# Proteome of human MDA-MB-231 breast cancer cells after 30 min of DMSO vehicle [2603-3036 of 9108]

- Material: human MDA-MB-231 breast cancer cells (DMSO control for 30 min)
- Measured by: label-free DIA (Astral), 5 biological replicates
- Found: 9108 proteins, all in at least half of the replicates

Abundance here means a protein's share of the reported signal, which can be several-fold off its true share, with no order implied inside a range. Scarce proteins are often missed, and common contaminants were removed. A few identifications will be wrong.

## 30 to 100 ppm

| gene | protein id |
| --- | --- |
| AAAS | Q9NRG9 |
| AACS | Q86V21 |
| AAR2 | Q9Y312 |
| ABHD11 | Q8NFV4 |
| ABHD16A | O95870 |
| ABHD5 | Q8WTS1 |
| ACBD5 | Q5T8D3 |
| ACP2 | P11117 |
| ACSL1 | P33121 |
| ADAM10 | O14672 |
| ADD3 | Q9UEY8 |
| AGL | P35573 |
| AGO2 | Q9UKV8 |
| AJUBA | Q96IF1 |
| AKT2 | P31751 |
| ALDH3A2 | P51648 |
| ALDH6A1 | Q02252 |
| ALG8 | Q9BVK2 |
| AMPD2 | Q01433 |
| AP1S1 | P61966 |
| APIP | Q96GX9 |
| APOE | P02649 |
| ARFGEF2 | Q9Y6D5 |
| ARGLU1 | Q9NWB6 |
| ARHGAP29 | Q52LW3 |
| ARHGEF7 | Q14155 |
| ARID1A | O14497 |
| ARRB1 | P49407 |
| ASAH1 | Q13510 |
| ATG3 | Q9NT62 |
| ATG7 | O95352 |
| ATP6V1F | Q16864 |
| AURKA | O14965 |
| BAD | Q92934 |
| BAZ1A | Q9NRL2 |
| BCAP29 | Q9UHQ4 |
| BCL10 | O95999 |
| BCL2L13 | Q9BXK5 |
| BET1 | O15155 |
| BICD2 | Q8TD16 |
| BOP1 | Q14137 |
| BPHL | Q86WA6 |
| BRCC3 | P46736 |
| BROX | Q5VW32 |
| C11orf98 | E9PRG8 |
| CAMK1 | Q14012 |
| CAPN7 | Q9Y6W3 |
| CARD19 | Q96LW7 |
| CASP7 | P55210 |
| CBFB | Q13951 |
| CBL | P22681 |
| CCDC12 | Q8WUD4 |
| CCDC22 | O60826 |
| CCDC93 | Q567U6 |
| CCNA2 | P20248 |
| CD46 | P15529 |
| CDK13 | Q14004 |
| CDK5 | Q00535 |
| CDS2 | O95674 |
| CEBPZ | Q03701 |
| CETN3 | O15182 |
| CHMP1A | Q9HD42 |
| CHMP6 | Q96FZ7 |
| CKAP2 | Q8WWK9 |
| CKB | P12277 |
| CLCN7 | P51798 |
| CLIP2 | Q9UDT6 |
| CMTR1 | Q8N1G2 |
| CNOT1 | A5YKK6 |
| CNOT3 | O75175 |
| CNOT9 | Q92600 |
| COMMD1 | Q8N668 |
| COMMD3 | Q9UBI1 |
| COPS7B | Q9H9Q2 |
| CPSF2 | Q9P2I0 |
| CPSF3 | Q9UKF6 |
| CREB1 | P16220 |
| CRLF3 | Q8IUI8 |
| CSNK1A1 | P48729 |
| CTNNB1 | P35222 |
| CTSL | P07711 |
| CTTNBP2NL | Q9P2B4 |
| CUL1 | Q13616 |
| CWC15 | Q9P013 |
| DARS2 | Q6PI48 |
| DDX24 | Q9GZR7 |
| DDX54 | Q8TDD1 |
| DERL2 | Q9GZP9 |
| DGCR8 | Q8WYQ5 |
| DHFR | P00374 |
| DHPS | P49366 |
| DHX29 | Q7Z478 |
| DLGAP4 | Q9Y2H0 |
| DLGAP5 | Q15398 |
| DNAAF5 | Q86Y56 |
| DNAJA3 | Q96EY1 |
| DNTTIP2 | Q5QJE6 |
| DOCK9 | Q9BZ29 |
| DRG2 | P55039 |
| DUSP23 | Q9BVJ7 |
| DVL2 | O14641 |
| EIF4E2 | O60573 |
| EIF4G3 | O43432 |
| ELP3 | Q9H9T3 |
| EMC2 | Q15006 |
| EMC4 | Q5J8M3 |
| EMG1 | Q92979 |
| EPS15 | P42566 |
| ERCC2 | P18074 |
| ERGIC3 | Q9Y282 |
| EXOC1 | Q9NV70 |
| EXOC7 | Q9UPT5 |
| EXOC8 | Q8IYI6 |
| EXOSC5 | Q9NQT4 |
| FAM107B | Q9H098 |
| FAM98A | Q8NCA5 |
| FDX1 | P10109 |
| FDXR | P22570 |
| FHIP2A | Q5W0V3 |
| FHL3 | Q13643 |
| FMR1 | Q06787 |
| FNBP1 | Q96RU3 |
| FRYL | O94915 |
| FTSJ1 | Q9UET6 |
| FUNDC2 | Q9BWH2 |
| FXN | Q16595 |
| GABPA | Q06546 |
| GALNT7 | Q86SF2 |
| GALT | P07902 |
| GAPVD1 | Q14C86 |
| GATAD2A | Q86YP4 |
| GATAD2B | Q8WXI9 |
| GFM1 | Q96RP9 |
| GGH | Q92820 |
| GIGYF2 | Q6Y7W6 |
| GIT1 | Q9Y2X7 |
| GLCE | O94923 |
| GMPR2 | Q9P2T1 |
| GNG10 | P50151 |
| GNG5 | P63218 |
| GNL1 | P36915 |
| GOLGA3 | Q08378 |
| GOLGB1 | Q14789 |
| GPD1L | Q8N335 |
| GPKOW | Q92917 |
| GPN1 | Q9HCN4 |
| GPX8 | Q8TED1 |
| GSTZ1 | O43708 |
| GYG1 | P46976 |
| H1-4 | P10412 |
| H6PD | O95479 |
| HBS1L | Q9Y450 |
| HDDC2 | Q7Z4H3 |
| HECTD1 | Q9ULT8 |
| HERC4 | Q5GLZ8 |
| HIKESHI | Q53FT3 |
| HPF1 | Q9NWY4 |
| HSPA13 | P48723 |
| HSPA14 | Q0VDF9 |
| HSPBP1 | Q9NZL4 |
| IDH3G | P51553 |
| IFI35 | P80217 |
| IGFBP4 | P22692 |
| IKBKG | Q9Y6K9 |
| IL18 | Q14116 |
| INPP4B | O15327 |
| IRF2BPL | Q9H1B7 |
| ISOC1 | Q96CN7 |
| ISY1 | Q9ULR0 |
| ITGB5 | P18084 |
| KIF20A | O95235 |
| KIF2A | O00139 |
| KIFC1 | Q9BW19 |
| KRR1 | Q13601 |
| LACTB | P83111 |
| LAGE3 | Q14657 |
| LAMB1 | P07942 |
| LANCL2 | Q9NS86 |
| LARP4 | Q71RC2 |
| LARP4B | Q92615 |
| LIMCH1 | Q9UPQ0 |
| LIMS1 | P48059 |
| LLGL1 | Q15334 |
| LRCH3 | Q96II8 |
| LRRC40 | Q9H9A6 |
| LSM12 | Q3MHD2 |
| LSM14B | Q9BX40 |
| LUC7L3 | O95232 |
| MAGI1 | Q96QZ7 |
| MAIP1 | Q8WWC4 |
| MAP1S | Q66K74 |
| MAP4K4 | O95819 |
| MAP7D1 | Q3KQU3 |
| MARK2 | Q7KZI7 |
| ME3 | Q16798 |
| MEMO1 | Q9Y316 |
| METTL14 | Q9HCE5 |
| METTL26 | Q96S19 |
| MIA3 | Q5JRA6 |
| MID1 | O15344 |
| MINPP1 | Q9UNW1 |
| MORC3 | Q14149 |
| MOV10 | Q9HCE1 |
| MPDU1 | O75352 |
| MRPL1 | Q9BYD6 |
| MRPL16 | Q9NX20 |
| MRPL17 | Q9NRX2 |
| MRPL2 | Q5T653 |
| MRPL24 | Q96A35 |
| MRPL38 | Q96DV4 |
| MRPL40 | Q9NQ50 |
| MRPL41 | Q8IXM3 |
| MRPL9 | Q9BYD2 |
| MRPS10 | P82664 |
| MRPS14 | O60783 |
| MRPS15 | P82914 |
| MRPS2 | Q9Y399 |
| MRPS25 | P82663 |
| MRPS27 | Q92552 |
| MRPS28 | Q9Y2Q9 |
| MRPS34 | P82930 |
| MTIF2 | P46199 |
| MVD | P53602 |
| NCOA5 | Q9HCD5 |
| NDUFA2 | O43678 |
| NDUFA6 | P56556 |
| NDUFA7 | O95182 |
| NDUFB4 | O95168 |
| NDUFB8 | O95169 |
| NDUFB9 | Q9Y6M9 |
| NDUFC2 | O95298 |
| NEDD4 | P46934 |
| NEDD4L | Q96PU5 |
| NELFB | Q8WX92 |
| NELFCD | Q8IXH7 |
| NELFE | P18615 |
| NEU1 | Q99519 |
| NFKB2 | Q00653 |
| NFKBIE | O00221 |
| NFS1 | Q9Y697 |
| NIP7 | Q9Y221 |
| NISCH | Q9Y2I1 |
| NIT1 | Q86X76 |
| NMI | Q13287 |
| NMT2 | O60551 |
| NOL6 | Q9H6R4 |
| NOL9 | Q5SY16 |
| NOSIP | Q9Y314 |
| NUDCD3 | Q8IVD9 |
| NUDT19 | A8MXV4 |
| NUP107 | P57740 |
| NUP37 | Q8NFH4 |
| NUP88 | Q99567 |
| NXF1 | Q9UBU9 |
| NXN | Q6DKJ4 |
| OARD1 | Q9Y530 |
| OGA | O60502 |
| OSGEP | Q9NPF4 |
| OVCA2 | Q8WZ82 |
| PACSIN3 | Q9UKS6 |
| PALS1 | Q8N3R9 |
| PATL1 | Q86TB9 |
| PAXX | Q9BUH6 |
| PBRM1 | Q86U86 |
| PCNT | O95613 |
| PDCD11 | Q14690 |
| PDE4DIP | Q5VU43 |
| PDHX | O00330 |
| PDXDC1 | Q6P996 |
| PES1 | O00541 |
| PFKM | P08237 |
| PGAM5 | Q96HS1 |
| PI4K2A | Q9BTU6 |
| PIGT | Q969N2 |
| PKN2 | Q16513 |
| PLCG1 | P19174 |
| PLS1 | Q14651 |
| POLDIP3 | Q9BY77 |
| POLR2H | P52434 |
| PON2 | Q15165 |
| PPCS | Q9HAB8 |
| PPP1R10 | Q96QC0 |
| PPP2R5E | Q16537 |
| PRC1 | O43663 |
| PRKAB1 | Q9Y478 |
| PRRC2B | Q5JSZ5 |
| PSMG2 | Q969U7 |
| PSMG3 | Q9BT73 |
| PTDSS1 | P48651 |
| PTPRE | P23469 |
| PTPRG | P23470 |
| PUM1 | Q14671 |
| PYCR3 | Q53H96 |
| QRICH1 | Q2TAL8 |
| RAB22A | Q9UL26 |
| RAB3GAP2 | Q9H2M9 |
| RABGAP1 | Q9Y3P9 |
| RACGAP1 | Q9H0H5 |
| RAD21 | O60216 |
| RBM12B | Q8IXT5 |
| RBMXL1 | Q96E39 |
| RBPJ | Q06330 |
| REPS1 | Q96D71 |
| RFTN1 | Q14699 |
| RICTOR | Q6R327 |
| RIN1 | Q13671 |
| RIOX1 | Q9H6W3 |
| RNF114 | Q9Y508 |
| RNF149 | Q8NC42 |
| ROCK1 | Q13464 |
| RP2 | O75695 |
| RPF2 | Q9H7B2 |
| RPRD1A | Q96P16 |
| RPS6KB1 | P23443 |
| RRAGA | Q7L523 |
| RRP1 | P56182 |
| RTCA | O00442 |
| RUNX2 | Q13950 |
| SARS2 | Q9NP81 |
| SASH1 | O94885 |
| SCLY | Q96I15 |
| SDSL | Q96GA7 |
| SEC62 | Q99442 |
| SEMA4C | Q9C0C4 |
| SEPTIN10 | Q9P0V9 |
| SERINC1 | Q9NRX5 |
| SERPINF1 | P36955 |
| SGPL1 | O95470 |
| SH2B1 | Q9NRF2 |
| SHMT1 | P34896 |
| SHTN1 | A0MZ66 |
| SIN3A | Q96ST3 |
| SIPA1L1 | O43166 |
| SLC27A1 | Q6PCB7 |
| SLC35B2 | Q8TB61 |
| SLC39A10 | Q9ULF5 |
| SLC44A2 | Q8IWA5 |
| SLTM | Q9NWH9 |
| SMARCA1 | P28370 |
| SMARCA4 | P51532 |
| SMARCAD1 | Q9H4L7 |
| SMARCE1 | Q969G3 |
| SMIM11 | P58511 |
| SMNDC1 | O75940 |
| SNAPIN | O95295 |
| SNRPB2 | P08579 |
| SNX21 | Q969T3 |
| SNX8 | Q9Y5X2 |
| SNX9 | Q9Y5X1 |
| SPRY4 | Q9C004 |
| SRA1 | Q9HD15 |
| SRC | P12931 |
| SRP19 | P09132 |
| SSU72 | Q9NP77 |
| STAT2 | P52630 |
| STK4 | Q13043 |
| STRN | O43815 |
| SYNJ2 | O15056 |
| TAF10 | Q12962 |
| TBC1D13 | Q9NVG8 |
| TBL3 | Q12788 |
| TCAF1 | Q9Y4C2 |
| TEX10 | Q9NXF1 |
| TGFB1 | P01137 |
| TGFBR2 | P37173 |
| TGIF1 | Q15583 |
| TGOLN2 | O43493 |
| TIMP1 | P01033 |
| TLE3 | Q04726 |
| TLN2 | Q9Y4G6 |
| TM9SF2 | Q99805 |
| TMED1 | Q13445 |
| TMEM126A | Q9H061 |
| TMEM14C | Q9P0S9 |
| TMEM214 | Q6NUQ4 |
| TMEM263 | Q8WUH6 |
| TMUB2 | Q71RG4 |
| TMX3 | Q96JJ7 |
| TNFAIP2 | Q03169 |
| TNFRSF10B | O14763 |
| TOP2B | Q02880 |
| TOR1A | O14656 |
| TP53 | P04637 |
| TP53I11 | O14683 |
| TPBG | Q13641 |
| TPMT | P51580 |
| TRAF2 | Q12933 |
| TRIM21 | P19474 |
| TRIM56 | Q9BRZ2 |
| TRIP11 | Q15643 |
| TSC22D1 | Q15714 |
| TSPAN3 | O60637 |
| TTC4 | O95801 |
| TUBGCP3 | Q96CW5 |
| UBA5 | Q9GZZ9 |
| UBE2B | P63146 |
| UBE2O | Q9C0C9 |
| UBE2R2 | Q712K3 |
| UBQLN2 | Q9UHD9 |
| UBXN7 | O94888 |
| UFC1 | Q9Y3C8 |
| UFL1 | O94874 |
| UFSP2 | Q9NUQ7 |
| USP10 | Q14694 |
| USP22 | Q9UPT9 |
| UTRN | P46939 |
| VAMP7 | P51809 |
| VPS25 | Q9BRG1 |
| VPS33A | Q96AX1 |
| VPS35L | Q7Z3J2 |
| VRK1 | Q99986 |
| WASH3P/WASH2P | C4AMC7 |
| WASHC2C | Q9Y4E1 |
| WBP11 | Q9Y2W2 |
| WDR11 | Q9BZH6 |
| WDR18 | Q9BV38 |
| WDR3 | Q9UNX4 |
| WDR43 | Q15061 |
| WDR5 | P61964 |
| WDR77 | Q9BQA1 |
| WDR82 | Q6UXN9 |
| XPO7 | Q9UIA9 |
| YARS2 | Q9Y2Z4 |
| YIPF3 | Q9GZM5 |
| YLPM1 | P49750 |
| YTHDC1 | Q96MU7 |
| ZC3H14 | Q6PJT7 |
| ZCCHC8 | Q6NZY4 |
| ZFP91 | Q96JP5 |
| ZNF428 | Q96B54 |
| ZNF706 | Q9Y5V0 |
| ZNRD2 | O60232 |
| ZSWIM8 | A7E2V4 |
| ZW10 | O43264 |